## Nck1 (SH2/SH3 adapter protein Nck1) in Mus musculus (entries 1 to 153 of 306)

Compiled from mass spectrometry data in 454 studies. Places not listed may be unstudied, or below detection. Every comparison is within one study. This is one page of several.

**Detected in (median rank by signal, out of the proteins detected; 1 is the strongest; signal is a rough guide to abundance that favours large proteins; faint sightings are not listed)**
• E0771 cells  #950 of 6000 (1 study)
• oocytes  #810 of 3600 (5 studies, 590 to 2500)
• astrocytes  #1100 of 6200 (1 study)
• podocytes  #1300 of 7400 (1 study)
• bone marrow neutrophils  #990 of 4000 (3 studies, 870 to 1600)
• peritoneal exudate cells  #1100 of 4700 (1 study)
• glomeruli  #1600 of 9700 (1 study)
• peritoneal macrophages  #1300 of 6800 (1 study)
• round spermatids  #1300 of 6100 (2 studies, 870 to 1700)
• lung neutrophils  #1100 of 4000 (2 studies, 940 to 1200)
• Th2 cells  #1500 of 7200 (2 studies, 940 to 2100)
• synovial fluid cells  #1000 of 3100 (1 study)
• sciatic nerve  #1600 of 6400 (5 studies, 1400 to 2500)
• forebrain  #1700 of 7600 (1 study)
• glomerular endothelial cells  #1200 of 4000 (1 study)
• kidney glomerulus  #1900 of 8800 (1 study)
• B16 cells  #1500 of 5600 (1 study)
• small intestine epithelium  #1400 of 4900 (1 study)
• spermatocytes  #1700 of 7000 (1 study)
• peritoneal mast cells  #1400 of 4700 (1 study)
• lymph node T cells  #1700 of 7000 (1 study)
• lung fibroblasts  #1800 of 7100 (1 study)
• ML-1 cells  #1800 of 7000 (1 study)
• spermatogonia  #1700 of 5900 (2 studies, 1500 to 1800)
• MII oocytes  #1600 of 5200 (3 studies, 1500 to 2000)
• thymus  #1900 of 7800 (3 studies, 1200 to 1900)
• full-grown oocytes  #1200 of 3200 (2 studies, 1000 to 1500)
• diaphragm  #1700 of 6100 (1 study)
• testis  #1800 of 6600 (6 studies, 530 to 3600)
• blood myeloid cells  #1700 of 6000 (1 study)
• skin fibroblasts  #1600 of 5400 (1 study)
• naive CD8+ T cells  #1600 of 4700 (2 studies, 1400 to 1700)
• natural killer cells  #1500 of 4600 (2 studies, 1400 to 1700)
• late 2-cell embryo  #1700 of 5200 (2 studies, 1300 to 2000)
• splenic red pulp macrophages  #1900 of 6400 (1 study)
• LLC cells  #1700 of 5500 (1 study)
• nucleus accumbens  #1700 of 5400 (1 study)
• cultured hippocampal neurons  #1500 of 4400 (1 study)
• late 1-cell embryo  #1700 of 5200 (2 studies, 1300 to 2100)
• liver endothelial cells  #1500 of 4100 (1 study)
• spinal cord neural stem cells  #1700 of 5400 (1 study)
• gastrocnemius muscle  #1600 of 4700 (2 studies, 760 to 2500)
• gonadal adipose tissue  #1900 of 6400 (1 study)
• mini-oocytes  #1900 of 6000 (1 study)
• hepatoma cells  #2200 of 8600 (1 study)
• lung  #1800 of 5700 (18 studies, middle half 1600 to 2400)
• spleen  #2100 of 7000 (10 studies, middle half 1700 to 2300)
• liver sinusoidal endothelial cells  #2000 of 6500 (1 study)
• alveolar macrophages  #1600 of 4000 (1 study)
• embryo  #1900 of 5400 (2 studies, 880 to 2900)
• MEF cells  #1800 of 5100 (1 study)
• cultured microglia  #2200 of 7000 (1 study)
• large intestine  #2200 of 7300 (1 study)
• CD4+ T cells  #2200 of 7100 (7 studies, 1500 to 3000)
• glomerulus  #1900 of 5100 (4 studies, 1200 to 2400)
• bEnd.3 cells  #1900 of 5300 (2 studies, 1700 to 2200)
• CD8+ T cells  #2200 of 6700 (12 studies, middle half 1600 to 2500)
• stomach  #2400 of 7700 (3 studies, 1600 to 2400)
• spleen T cells  #1600 of 3300 (1 study)
• primary myoblasts  #2100 of 6000 (1 study)
• MH22a cells  #2200 of 6300 (1 study)
• cancer-associated fibroblasts  #2000 of 5500 (1 study)
• B16-F10 cells  #2400 of 7400 (1 study)
• aorta  #1900 of 4600 (2 studies, 1500 to 2200)
• peripheral nerve  #1500 of 2900 (1 study)
• Th17 cells  #2100 of 6000 (1 study)
• midbrain  #2000 of 5100 (1 study)
• bone marrow  #2400 of 7600 (2 studies, 1700 to 3100)
• Hoxb8-derived macrophages  #2000 of 5100 (2 studies, 1900 to 2100)
• cerebellum  #2100 of 5500 (9 studies, middle half 1500 to 2300)
• cortical astrocytes  #2300 of 6500 (1 study)
• ovary  #2300 of 6900 (2 studies, 2200 to 2500)
• pancreatic islets  #2400 of 7200 (4 studies, 1700 to 2800)
• muscle stem cells  #2200 of 5900 (2 studies, 1900 to 2400)
• activated CD4+ T cells  #2000 of 4800 (1 study)
• hypothalamus  #2300 of 6600 (4 studies, 1500 to 3900)
• activated B cells  #2500 of 7800 (2 studies, 2300 to 2700)
• NIH-3T3 cells  #2200 of 5800 (4 studies, 2000 to 2800)
• retinal progenitor cells  #2000 of 4700 (1 study)
• bone marrow inflammatory monocytes  #2400 of 6700 (1 study)
• γδT17 cells  #2300 of 6100 (1 study)
• tenocytes  #2300 of 6200 (1 study)
• gonadal white adipocytes  #2500 of 7600 (1 study)
• soleus muscle  #2000 of 4900 (4 studies, 400 to 2500)
• CLU177 cells  #1900 of 4100 (1 study)
• skeletal muscle  #1800 of 3800 (9 studies, middle half 1500 to 2100)
• microglia  #2300 of 6100 (8 studies, middle half 2100 to 2900)
• embryo head  #2600 of 7400 (1 study)
• 1-cell embryo  #1500 of 2500 (1 study)
• back skin dermis  #1300 of 1900 (1 study)
• fibroblasts  #2400 of 6400 (2 studies, 2000 to 2800)
• embryonic fibroblasts  #2400 of 6500 (18 studies, middle half 2100 to 3000)
• Paneth cells  #2000 of 4600 (1 study)
• pancreas  #2600 of 7400 (2 studies, 2100 to 3200)
• nucleus pulposus  #2000 of 4300 (1 study)
• Paneth cells (Mus musculus with Salmonella enterica)  #2100 of 4600 (1 study)
• brain  #2400 of 5900 (30 studies, middle half 2000 to 3000)
• ear dermis  #1400 of 2000 (1 study)
• visceral adipose tissue  #2500 of 6300 (2 studies, 1100 to 3800)
• lung adenocarcinoma cells  #2300 of 5500 (1 study)
• head  #2400 of 5800 (1 study)
• prefrontal cortex  #2400 of 6200 (3 studies, 2100 to 2700)
• bone marrow-derived macrophages  #2500 of 6300 (6 studies, 2000 to 4100)
• cardiomyocytes  #2400 of 5800 (2 studies, 2100 to 2700)
• cerebral cortex  #2600 of 6900 (6 studies, 1900 to 3400)
• forebrain excitatory neurons  #2200 of 4700 (1 study)
• colon  #2700 of 7500 (5 studies, 1800 to 4700)
• thalamus  #3000 of 8800 (1 study)
• 2-cell embryo  #1500 of 2200 (1 study)
• adipose tissue  #2600 of 6500 (1 study)
• thoracic aorta  #2900 of 7900 (1 study)
• AML12 cells  #2500 of 5800 (2 studies, 2000 to 2900)
• intestine  #2900 of 7800 (2 studies, 2400 to 3400)
• epididymal white adipose tissue  #2400 of 5500 (4 studies, 1200 to 3700)
• subcutaneous white adipose tissue  #2600 of 6100 (3 studies, 1700 to 2700)
• morula  #2200 of 4300 (2 studies, 1700 to 2700)
• somites  #2900 of 7500 (1 study)
• blood basophils  #2100 of 3700 (1 study)
• cytotoxic T cells  #2800 of 6600 (5 studies, 2600 to 3100)
• frontal cortex  #2500 of 5400 (2 studies, 2400 to 2600)
• small intestine  #2700 of 6000 (2 studies, 2000 to 3300)
• liver  #2500 of 5500 (57 studies, middle half 2200 to 2800)
• cardiac outflow tract  #2700 of 6200 (1 study)
• blood progenitor cells  #3100 of 8300 (1 study)
• kidney  #2700 of 6000 (15 studies, middle half 2300 to 3000)
• muscle-tendon junction  #2000 of 3400 (1 study)
• mast cells  #2800 of 6600 (1 study)
• dorsal root ganglion  #3300 of 8800 (2 studies, 3000 to 3600)
• Hoxb8-derived neutrophils  #2200 of 3900 (1 study)
• subcutaneous adipose tissue  #2800 of 6200 (2 studies, 1400 to 4100)
• spleen B cells  #2700 of 5900 (2 studies)
• posterior presomitic mesoderm  #3000 of 7400 (1 study)
• anterior presomitic mesoderm  #3100 of 7500 (1 study)
• naive CD4+ T cells  #2300 of 4200 (2 studies, 2000 to 2600)
• spinal cord stem cell cultures  #2500 of 4900 (1 study)
• brown adipose tissue  #2800 of 6000 (5 studies, 1700 to 3900)
• muscle  #2100 of 3500 (2 studies, 1900 to 2400)
• macrophages  #2600 of 5500 (2 studies, 2400 to 2900)
• B cells  #2900 of 6800 (2 studies, 2600 to 3300)
• rectus femoris muscle  #1900 of 2700 (1 study)
• heart  #2500 of 4800 (14 studies, middle half 2000 to 2900)
• striatum  #2800 of 6100 (6 studies, 1900 to 3600)
• C2C12 cells  #3100 of 7200 (1 study)
• pericytes  #2600 of 5000 (1 study)
• activated splenocytes  #2600 of 5000 (1 study)
• BV-2 cells  #2900 of 6200 (3 studies, 250 to 2900)
• spinal cord  #2700 of 5400 (2 studies, 1900 to 3500)
• forearm bone  #2900 of 6400 (1 study)
• immortalized macrophages  #2600 of 4900 (1 study)
• right atrium  #2700 of 5500 (2 studies, 2100 to 3400)
• embryonic stem cells  #2800 of 5600 (17 studies, middle half 2500 to 3400)
• cortical GFP-negative cells  #2500 of 4700 (1 study)
• preosteoclasts  #2800 of 5600 (1 study)